**Proteome of Neurospora crassa mycelium briefly exposed to plant cell wall sugars [1-396 of 2773]**

Wild-type Neurospora crassa mycelia were grown on sucrose, washed for 30 minutes in carbon-free salts, and then given one of several plant cell wall-derived sugars for two minutes: galacturonic acid with rhamnose (pectin signals), xylose (xylan), cellobiose (cellulose) or glucomannodextrins (mannan). Two minutes is far too short for new proteins to accumulate, so this list reflects the standing proteome of sucrose-grown mycelium. Samples from the different sugars are pooled here.

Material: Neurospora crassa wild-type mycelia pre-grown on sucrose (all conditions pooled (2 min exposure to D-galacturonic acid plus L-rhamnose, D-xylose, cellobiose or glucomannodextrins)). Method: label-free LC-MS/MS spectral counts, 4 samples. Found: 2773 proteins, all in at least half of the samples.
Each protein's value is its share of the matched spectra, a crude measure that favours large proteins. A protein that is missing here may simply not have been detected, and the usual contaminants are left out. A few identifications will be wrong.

rank	gene_name	description	abundance (%)
1	tef-1	Elongation factor 1-alpha	0.87
2	met-8	5-methyltetrahydropteroyltriglutamate--homocysteine S-methyltransferase	0.79
3	emp-7	Enolase	0.65
4	cot-3	Elongation factor 2	0.59
5	NCU07922	Elongation factor 3	0.5
6	cel-2	Fatty acid synthase subunit beta	0.49
7	aac	ADP,ATP carrier protein	0.45
8	atp-1	ATP synthase subunit alpha, mitochondrial	0.44
9	cel-1	Fatty acid synthase subunit alpha	0.42
10	gdh	NADP-specific glutamate dehydrogenase	0.41
11	pyr-3	Multifunctional protein pyr-3	0.39
12	NCU08535	Acetyl-CoA carboxylase	0.39
13	fba	Fructose-bisphosphate aldolase	0.37
14	ace-8	Pyruvate kinase	0.34
15	hsp70-5	Iron-sulfur cluster biogenesis chaperone, mitochondrial	0.32
16	pma-1	Plasma membrane ATPase	0.32
17	ilv-2	Ketol-acid reductoisomerase, mitochondrial	0.31
18	B14D6.310	Probable ATP-citrate synthase subunit 1	0.31
19	NCU03757	60S ribosomal protein L4-A	0.31
20	pgk-1	Phosphoglycerate kinase	0.3
21	hsps-1	Heat shock 70 kDa protein	0.3
22	cys-4	Sulfite reductase	0.3
23	suc	Pyruvate carboxylase	0.3
24	en(am)-2	Glutamate synthase	0.29
25	atp-2	ATP synthase subunit beta, mitochondrial	0.29
26	ppm-2	6-phosphogluconate dehydrogenase, decarboxylating	0.29
27	for	Serine hydroxymethyltransferase, cytosolic	0.29
28	NCU06047	Small ribosomal subunit protein uS5	0.29
29	hsp88	Heat shock protein hsp88	0.27
30	ad-5	Bifunctional purine biosynthesis protein	0.27
31	aro-1	Pentafunctional AROM polypeptide	0.26
32	NCU01328	Transketolase	0.26
33	gpd-1	Glyceraldehyde-3-phosphate dehydrogenase	0.26
34	emp-6	2,3-bisphosphoglycerate-independent phosphoglycerate mutase	0.26
35	hsp70-2	non-chaperonin molecular chaperone ATPase	0.26
36	NCU03897	RNA binding effector protein Scp160	0.25
37	NCU00018	Cell division control protein Cdc48	0.25
38	hsp80	Heat shock protein 80	0.24
39	tif-1	ATP-dependent RNA helicase eIF4A	0.24
40	rpl-3	Large ribosomal subunit protein uL3	0.24
41	leu-6	Leucine--tRNA ligase, cytoplasmic	0.23
42	crp-10	40S ribosomal protein S3	0.23
43	NCU07868	MIF4G domain-containing protein	0.23
44	NCU02181	40S ribosomal protein S4	0.23
45	cpc-2	Small ribosomal subunit protein RACK1	0.22
46	nip-1	Eukaryotic translation initiation factor 3 subunit C	0.22
47	NCU08389	60S ribosomal protein L20	0.21
48	eif3a	Eukaryotic translation initiation factor 3 subunit A	0.21
49	cys-18	Adenosylhomocysteinase	0.21
50	hsp60	Heat shock protein 60	0.2
51	pdx-1	Probable pyridoxal 5'-phosphate synthase subunit pdx-1	0.2
52	tca-3	Aconitate hydratase, mitochondrial	0.2
53	NCU03575	Isoleucine--tRNA ligase, cytoplasmic	0.2
54	NCU04826	ELK domain-containing protein	0.2
55	NCU02797	UTP--glucose-1-phosphate uridylyltransferase	0.2
56	tub-2	Tubulin beta chain	0.2
57	rps-5	Small ribosomal subunit protein uS7	0.2
58	NCU02136	Transaldolase	0.2
59	cys-11	Sulfate adenylyltransferase	0.2
60	tca-7	2-oxoglutarate dehydrogenase, mitochondrial	0.2
61	ALA1	Alanine--tRNA ligase	0.19
62	cit-1	Citrate synthase, mitochondrial	0.19
63	arg-3	Carbamoyl phosphate synthase arginine-specific large chain, mitochondrial	0.19
64	rpl-7	Large ribosomal subunit protein uL30	0.19
65	NCU04779	60S ribosomal protein L8	0.18
66	NCU06110	Thiamine thiazole synthase	0.18
67	NCU08502	40S ribosomal protein S6	0.18
68	NCU03826	Elongation factor 1-gamma	0.18
69	pabp-1	Polyadenylate-binding protein, cytoplasmic and nuclear	0.18
70	NCU02407	Dihydrolipoyl dehydrogenase	0.18
71	ace-2	Pyruvate dehydrogenase E1 component subunit alpha	0.18
72	NCU02510	Clathrin heavy chain	0.18
73	NCU09228	Aminopeptidase	0.18
74	arg-6	Protein arg-6, mitochondrial	0.18
75	rpl-5	Large ribosomal subunit protein uL18	0.17
76	tca-5	Isocitrate dehydrogenase	0.17
77	leu-2	3-isopropylmalate dehydratase	0.17
78	NCU05803	eIF-2-alpha kinase activator GCN1	0.17
79	NCU08685	Phosphoribosylformylglycinamidine synthase	0.17
80	eth-1	S-adenosylmethionine synthase	0.17
81	NCU06432	40S ribosomal protein S12	0.17
82	inl	inositol-3-phosphate synthase	0.17
83	NCU05270	Eukaryotic translation initiation factor 5B	0.17
84	hex-1	Woronin body major protein	0.17
85	tba-2	Tubulin alpha-B chain	0.17
86	csr-1	Peptidyl-prolyl cis-trans isomerase, mitochondrial	0.17
87	nmt-1	4-amino-5-hydroxymethyl-2-methylpyrimidine phosphate synthase	0.17
88	tca-15	Malate dehydrogenase	0.17
89	clu1	Clustered mitochondria protein homolog	0.17
90	NCU00422	Curved DNA-binding protein	0.16
91	rps1	Small ribosomal subunit protein eS1	0.16
92	act	Actin	0.16
93	NCU03877	C-1-tetrahydrofolate synthase, cytoplasmic	0.16
94	prt-1	Eukaryotic translation initiation factor 3 subunit B	0.16
95	tca-12	Succinate dehydrogenase [ubiquinone] flavoprotein subunit, mitochondrial	0.16
96	NCU07982	Acetolactate synthase	0.16
97	NCU07826	40S ribosomal protein S19	0.16
98	nfh-2	14-3-3 family protein 7	0.16
99	NCU04569	5-oxoprolinase	0.16
100	NCU08888	phenylalanine--tRNA ligase	0.16
101	NCU05804	Ribosomal protein L19	0.16
102	NCU02380	threonine--tRNA ligase	0.16
103	NCU08894	glutamate--tRNA ligase	0.16
104	NCU05304	Nuclear segregation protein	0.16
105	pep	Mitochondrial-processing peptidase subunit beta	0.15
106	NCU08964	60S ribosomal protein L10	0.15
107	lys-3	Alpha-aminoadipate reductase	0.15
108	drh-9	ATP-dependent RNA helicase ded1	0.15
109	B7H23.070	Mitochondrial outer membrane protein porin	0.15
110	NCU00634	Ribosomal protein L14	0.15
111	NCU00405	glycine--tRNA ligase	0.15
112	NCU02207	T-complex protein 1 subunit beta	0.15
113	cyt-19	ATP-dependent RNA helicase cyt-19, mitochondrial	0.15
114	NCU00575	glucokinase	0.15
115	NCU02044	Obg-like ATPase 1	0.15
116	tca-4	Isocitrate dehydrogenase	0.15
117	acu-5	Acetyl-coenzyme A synthetase	0.15
118	NCU05390	Mitochondrial phosphate carrier protein	0.15
119	his-3	Histidine biosynthesis trifunctional protein	0.14
120	gul-1	Cell wall biogenesis protein phosphatase Ssd1	0.14
121	rps-14	Small ribosomal subunit protein uS11	0.14
122	cfp	Pyruvate decarboxylase	0.14
123	NCU09111	Glucose-6-phosphate 1-dehydrogenase	0.14
124	NCU01439	2-oxoglutarate reductase	0.14
125	NCU01843	T-complex protein 1 subunit gamma	0.14
126	NCU01443	Serine--tRNA ligase, cytoplasmic	0.14
127	NCU03748	Saccharopine dehydrogenase	0.14
128	nop-58	Nucleolar protein 58	0.14
129	cyt-20	Valine--tRNA ligase, mitochondrial	0.14
130	NCU08195	arginine--tRNA ligase	0.14
131	tom70	Mitochondrial import receptor subunit tom70	0.14
132	tba-1	Tubulin alpha-A chain	0.14
133	NCU03737	Elongation factor Tu	0.14
134	NCU07567	T-complex protein 1 subunit theta	0.13
135	NCU02744	60S ribosomal protein L9	0.13
136	NCU03102	40S ribosomal protein S11	0.13
137	NCU10066	Coatomer subunit alpha	0.13
138	NCU06783	ATP citrate synthase	0.13
139	NCU04303	asparagine synthase (glutamine-hydrolyzing)	0.13
140	NCU00225	Hyaluronan/mRNA-binding protein domain-containing protein	0.13
141	arg-10	argininosuccinate lyase	0.13
142	cys-2	assimilatory sulfite reductase (NADPH)	0.13
143	NCU08920	ATP-binding cassette sub-family F member 2	0.13
144	tca-8	Succinate--CoA ligase [ADP-forming] subunit alpha, mitochondrial	0.13
145	tif-51	Eukaryotic translation initiation factor 5A	0.13
146	tca-6	Isocitrate dehydrogenase	0.13
147	NCU02357	Importin subunit beta-3	0.13
148	emp-3	ATP-dependent 6-phosphofructokinase	0.13
149	NCU08411	Aspartate aminotransferase	0.13
150	NCU02707	60S ribosomal protein L6	0.13
151	NCU00692	Chaperone dnaK	0.13
152	NCU03980	T-complex protein 1 subunit epsilon	0.13
153	NCU04790	Elongation factor 1-alpha	0.13
154	tca-9	Succinate--CoA ligase [ADP-forming] subunit beta, mitochondrial	0.13
155	crp-46	Large ribosomal subunit protein uL13	0.13
156	gua-3	GMP synthase [glutamine-hydrolyzing]	0.13
157	NCU05650	Karyopherin Kap123	0.13
158	NCU00935	PH domain-containing protein	0.13
159	NCU06943	Nucleolar protein 56	0.12
160	NCU00915	Aspartate--tRNA ligase, cytoplasmic	0.12
161	cyc-1	Cytochrome c	0.12
162	spe-3	Spermidine synthase	0.12
163	NCU07182	40S ribosomal protein S24	0.12
164	NCU07690	Methylenetetrahydrofolate reductase 1	0.12
165	ipp-1	Inorganic pyrophosphatase	0.12
166	NCU10058	Phosphoglucomutase	0.12
167	NCU09223	Protein disulfide-isomerase	0.12
168	NCU00177	Phosphoribosylformylglycinamidine cyclo-ligase	0.12
169	NCU02810	Eukaryotic translation initiation factor 2 subunit gamma	0.12
170	NCU05288	Rab GDP dissociation inhibitor	0.12
171	mrp-3	Dihydrolipoyllysine-residue acetyltransferase component of pyruvate dehydrogenase complex, mitochondrial	0.12
172	NCU03117	Inosine-5'-monophosphate dehydrogenase	0.12
173	NCU00743	Glycogen debranching enzyme	0.12
174	crp-74	Large ribosomal subunit protein uL1	0.12
175	int-6	Eukaryotic translation initiation factor 3 subunit E	0.12
176	NCU00979	60S acidic ribosomal protein P2	0.12
177	cym-1	Presequence protease, mitochondrial	0.12
178	NCU01992	Coatomer subunit gamma	0.12
179	NCU00475	40S ribosomal protein S18	0.12
180	NCU07735	Grp1p	0.12
181	NCU00413	60S ribosomal protein L2	0.12
182	ucr-1	Cytochrome b-c1 complex subunit 2, mitochondrial	0.12
183	NCU04449	proline--tRNA ligase	0.12
184	NCU08344	60s ribosomal protein	0.12
185	NCU02134	Probable endonuclease LCL3	0.11
186	vma-1	V-type proton ATPase catalytic subunit A	0.11
187	NCU02905	60S ribosomal protein L23	0.11
188	NCU07451	methionine--tRNA ligase	0.11
189	crp-15	Small ribosomal subunit protein eS7	0.11
190	NCU04579	dihydroxy-acid dehydratase	0.11
191	emp-1	Phosphotransferase	0.11
192	NCU04020	lysine--tRNA ligase	0.11
193	gfa1	glutamine--fructose-6-phosphate transaminase (isomerizing)	0.11
194	NCU05041	Trehalose-phosphatase	0.11
195	fox-2	Peroxisomal hydratase-dehydrogenase-epimerase	0.11
196	rps-0	Small ribosomal subunit protein uS11	0.11
197	fim	Fimbrin	0.11
198	NCU01827	60S ribosomal protein L27	0.11
199	leu-1	3-isopropylmalate dehydrogenase	0.11
200	un-16	40S ribosomal protein S9	0.11
201	NCU04380	Acyl-CoA synthetase	0.11
202	NCU05429	1,4-alpha-glucan-branching enzyme	0.11
203	lys-7	homoisocitrate dehydrogenase	0.11
204	NCU01824	UDP-galactopyranose mutase	0.11
205	rpl-38	Large ribosomal subunit protein eL38	0.11
206	NCU08500	40S ribosomal protein S8	0.11
207	NCU02771	Uroporphyrinogen decarboxylase	0.11
208	drh-1	ATP-dependent RNA helicase dbp2	0.11
209	NCU09076	ATP-dependent RNA helicase SUB2	0.11
210	vma-2	V-type proton ATPase subunit B	0.11
211	NCU00680	2-methylcitrate dehydratase	0.11
212	NCU10051	nitric oxide dioxygenase	0.11
213	NCU00971	Ribosomal protein S12	0.11
214	nde-2	NADH:ubiquinone reductase (non-electrogenic)	0.1
215	NCU03194	Phosphoribosylaminoimidazole carboxylase	0.1
216	tpi-1	Triosephosphate isomerase	0.1
217	NCU04100	Vacuolar protein sorting-associated protein 1	0.1
218	NCU09700	T-complex protein 1 subunit eta	0.1
219	NCU00457	Translation initiation factor 4B	0.1
220	NCU03935	Homoserine dehydrogenase	0.1
221	erg-4	Sterol 24-C-methyltransferase erg-4	0.1
222	p0	Large ribosomal subunit protein uL10	0.1
223	aro-6	Phospho-2-dehydro-3-deoxyheptonate aldolase	0.1
224	nuo78	NADH-ubiquinone oxidoreductase 78 kDa subunit, mitochondrial	0.1
225	NCU00714	Heat shock protein STI1	0.1
226	NCU06307	Multisynthetase complex auxiliary component p43	0.1
227	NCU06035	Elongation factor 1-beta	0.1
228	NCU03561	Mitochondrial carrier protein	0.1
229	ad-4	Adenylosuccinate lyase	0.1
230	arg-1	Argininosuccinate synthase	0.1
231	ace-3	Pyruvate dehydrogenase E1 component subunit beta	0.1
232	NCU02011	Importin-95	0.099
233	NCU04448	T-complex protein 1 subunit alpha	0.099
234	grp78	Endoplasmic reticulum chaperone BiP	0.098
235	lys-4	Homoaconitase, mitochondrial	0.098
236	NCU09808	dynamin GTPase	0.098
237	NCU02475	Glycine cleavage system P protein	0.098
238	ser-7	phosphoserine transaminase	0.098
239	atp-5	ATP synthase subunit 5, mitochondrial	0.098
240	lys-5	homocitrate synthase	0.098
241	nit-6	Nitrite reductase [NAD(P)H]	0.098
242	leu-4	2-isopropylmalate synthase	0.098
243	rpl-28	Large ribosomal subunit protein uL15	0.097
244	rpl-11	Large ribosomal subunit protein uL5	0.097
245	NCU03922	Hydroxymethylglutaryl-CoA synthase	0.097
246	tca-16	Malate dehydrogenase	0.097
247	rpl-12	Large ribosomal subunit protein uL11	0.096
248	NCU04370	Ubiquitin-activating enzyme E1 1	0.096
249	NCU04404	Coatomer subunit beta	0.096
250	NCU07458	Phosphoacetylglucosamine mutase	0.095
251	NCU02571	acetyl-CoA C-acetyltransferase	0.095
252	NCU06457	asparagine--tRNA ligase	0.095
253	NCU02580	fumarate reductase (NADH)	0.094
254	ccp-1	Cytochrome c peroxidase, mitochondrial	0.094
255	fpp	Farnesyl pyrophosphate synthase	0.094
256	NCU00414	adenosine kinase	0.094
257	mcr-1	NADH-cytochrome b5 reductase 2	0.093
258	NCU03425	Threonine synthase	0.093
259	rpn-1	26S proteasome regulatory subunit rpn-1	0.093
260	NCU06914	Histidine--tRNA ligase, mitochondrial	0.093
261	NCU08297	Cell division control protein 3	0.093
262	rpt-3	26S proteasome regulatory subunit 6B homolog	0.093
263	mic60	MICOS complex subunit mic60	0.092
264	un-25	60S ribosomal protein L13	0.092
265	NCU08291	Ferrochelatase	0.091
266	ck-1a	non-specific serine/threonine protein kinase	0.091
267	NCU03061	Translation initiation factor RLI1	0.091
268	NCU01820	Exportin-1	0.091
269	acu-9	Malate synthase, glyoxysomal	0.09
270	NCU00488	Protein phosphatase PP2A regulatory subunit A	0.09
271	gsy-1	Glycogen [starch] synthase	0.09
272	NCU02438	dihydrolipoyllysine-residue succinyltransferase	0.09
273	NCU06099	Eukaryotic translation initiation factor 2A	0.09
274	NCU06279	Eukaryotic translation initiation factor 3 subunit L	0.089
275	NCU07319	Coatomer subunit beta'	0.089
276	NCU03038	40S ribosomal protein S13	0.089
277	NCU05301	Methyltransferase	0.089
278	ura-5	Orotate phosphoribosyltransferase	0.089
279	NCU05095	Phenylalanine--tRNA ligase alpha subunit	0.089
280	pyr-4	Orotidine 5'-phosphate decarboxylase	0.089
281	NCU08875	Cullin binding protein CanA	0.088
282	acu-3	Isocitrate lyase	0.088
283	gln-1	Glutamine synthetase	0.088
284	rpl-30	Large ribosomal subunit protein eL30	0.087
285	NCU01638	DNA-directed RNA polymerase subunit	0.087
286	pyr-7	CTP synthase	0.087
287	naf-1	Nucleosome assembly protein	0.086
288	nfh-1	DNA damage checkpoint protein rad24	0.086
289	NCU03565	Ribosomal protein L26	0.086
290	NCU00963	Methylenetetrahydrofolate dehydrogenase	0.085
291	hom-1	Aspartate-semialdehyde dehydrogenase	0.085
292	NCU09265	Calreticulin	0.085
293	crn	Coronin	0.085
294	NCU01939	Nonsense-mediated mRNA decay protein	0.085
295	NCU07574	NTF2 and RRM domain-containing protein	0.084
296	adk-1	Adenylate kinase	0.084
297	NCU08923	Zinc knuckle domain-containing protein	0.084
298	NCU01241	Mitochondrial aspartate-glutamate transporter AGC1	0.084
299	rpn-2	26S proteasome regulatory subunit RPN2	0.084
300	NCU05800	Zinc knuckle domain-containing protein	0.084
301	erp38	Protein disulfide-isomerase erp38	0.083
302	NCU07380	Eukaryotic translation initiation factor 3 subunit D	0.083
303	adh-1	Alcohol dehydrogenase 1	0.083
304	NCU07112	Uncharacterized protein	0.083
305	ilv-4	Acetolactate synthase small subunit	0.083
306	NCU00199	Nucleoporin NUP188	0.083
307	trp-5	Tryptophan--tRNA ligase, cytoplasmic	0.083
308	cyt-1	Cytochrome c1, heme protein, mitochondrial	0.083
309	NCU01290	H/ACA ribonucleoprotein complex subunit CBF5	0.083
310	NCU06210	Ribosomal eL28/Mak16 domain-containing protein	0.082
311	NCU02263	Sec14 cytosolic factor	0.082
312	arg-2	Carbamoyl phosphate synthase arginine-specific small chain	0.082
313	crp-63	Large ribosomal subunit protein eL32	0.082
314	ran	GTP-binding nuclear protein GSP1/Ran	0.081
315	NCU03515	Cell division control protein 10	0.081
316	NCU03500	Aminotransferase	0.081
317	NCU08277	Eukaryotic translation initiation factor 2 subunit alpha	0.081
318	NCU09709	T-complex protein 1 subunit zeta	0.08
319	nop-1	rRNA 2'-O-methyltransferase fibrillarin	0.08
320	fkr-2	FK506-binding protein 1A	0.08
321	NCU01675	Ribosomal RNA-processing protein 12	0.08
322	NCU08004	Probable electron transfer flavoprotein subunit alpha	0.08
323	trp-3	Tryptophan synthase	0.079
324	NCU01440	Myosin-2	0.078
325	pro-3	glutamate-5-semialdehyde dehydrogenase	0.078
326	NCU09861	Ser/Thr protein phosphatase	0.078
327	tca-10	Succinate dehydrogenase [ubiquinone] iron-sulfur subunit, mitochondrial	0.078
328	NCU04104	Chromosome segregation protein Cse1	0.078
329	NCU06251	KH domain RNA-binding protein	0.078
330	NCU07936	NMDA receptor-regulated protein 1	0.078
331	npc-2	Nascent polypeptide-associated complex subunit beta	0.078
332	NCU03009	Zuotin	0.078
333	NCU05642	cysteine--tRNA ligase	0.078
334	kin	Kinesin heavy chain	0.078
335	NCU10020	Methionine synthase	0.076
336	hH4-1	Histone H4	0.076
337	NCU08216	Cystathionine beta-synthase	0.076
338	cut-1	HAD-superfamily hydrolase	0.076
339	rbg-5	U3 small nucleolar RNA-associated protein 10	0.076
340	NCU06226	60S ribosomal protein L25	0.076
341	gtt-1	Glycylpeptide N-tetradecanoyltransferase	0.076
342	egt-1	Ergothioneine biosynthesis protein 1	0.076
343	B11B22.010	E3 ubiquitin-protein ligase TOM1-like	0.076
344	crp-27	Small ribosomal subunit protein uS8	0.076
345	NCU07153	Glutamate carboxypeptidase	0.075
346	crp-7	Small ribosomal subunit protein eS21	0.074
347	ubi::crp-6	Ubiquitin-ribosomal protein eS31 fusion protein	0.074
348	ehd3	Small ribosomal subunit protein mS47	0.074
349	cpr2	Peptidyl-prolyl cis-trans isomerase B	0.074
350	NCU08434	5-methyltetrahydropteroyltriglutamate-homocysteine methyltransferase	0.074
351	his-2	ATP phosphoribosyltransferase	0.074
352	NCU09789	Adenylosuccinate synthetase	0.074
353	acu-8	Acetyl-CoA hydrolase	0.074
354	NCU01424	DUF636 domain-containing protein	0.074
355	NCU00627	DUF8035 domain-containing protein	0.074
356	NCU01689	Mitochondrial DNA replication protein YHM2	0.074
357	aro-8	Phospho-2-dehydro-3-deoxyheptonate aldolase	0.074
358	tpm	Tropomyosin	0.074
359	NCU06272	rRNA biogenesis protein RRP5	0.074
360	sec53	Phosphomannomutase	0.073
361	rpl-15	Large ribosomal subunit protein eL15	0.073
362	NCU09903	Elongation factor 3	0.073
363	NCU01249	Importin subunit alpha	0.073
364	eat-2	Cytoskeleton assembly control protein Sla2	0.073
365	chol-1	Phosphatidylethanolamine N-methyltransferase	0.073
366	NCU05259	Acyl-CoA desaturase	0.072
367	sec24	Protein transport protein sec24	0.072
368	rpl-17	Large ribosomal subunit protein uL22	0.072
369	nuo-51	NADH-ubiquinone oxidoreductase 51 kDa subunit, mitochondrial	0.072
370	mig-6	Zinc-containing alcohol dehydrogenase	0.072
371	NCU05289	Nucleolar GTP-binding protein 1	0.072
372	NCU04118	Aspartokinase	0.071
373	NCU06441	D-lactate dehydrogenase (cytochrome)	0.071
374	NCU02839	T-complex protein 1 subunit delta	0.071
375	NCU07926	glutamine--tRNA ligase	0.071
376	mig-3	12-oxophytodienoate reductase 1	0.07
377	aro-7	Phospho-2-dehydro-3-deoxyheptonate aldolase	0.07
378	NCU09537	Rho-GTPase-activating protein 8	0.07
379	NCU01821	alanine--glyoxylate transaminase	0.07
380	sec23-1	Protein transport protein sec23	0.07
381	NCU03125	NIMA-interacting protein TinC	0.07
382	NCU02404	RNP domain-containing protein	0.07
383	fkr-4	FK506-binding protein 4	0.069
384	NCU04192	Vacuolar aspartyl aminopeptidase Lap4	0.069
385	NCU09119	ATP synthase subunit gamma	0.069
386	prk-1	Protein kinase gsk3	0.069
387	NAM9	Small ribosomal subunit protein uS4m	0.069
388	NCU08002	Carnitine O-acetyltransferase, mitochondrial	0.069
389	pca-1	Proteasome subunit alpha type 6	0.069
390	sec31	Protein transport protein sec31	0.069
391	bio-1	biotin synthase	0.069
392	NCU06923	Methionine aminopeptidase	0.069
393	hH1	Histone H1	0.069
394	NCU09693	Uncharacterized protein	0.069
395	NCU04600	Protein phosphatase 2C homolog 2	0.068
396	trp-2	Anthranilate synthase component I	0.068

Translation elongation factors lead the list, including elongation factor 3, a factor specific to fungi, together with methionine synthase (met-8), glycolytic enzymes such as enolase and aldolase, and both subunits of fatty acid synthase. Enzymes of amino acid, nucleotide and lipid biosynthesis rank high, as expected for mycelium that has just been actively growing on minimal medium with sucrose.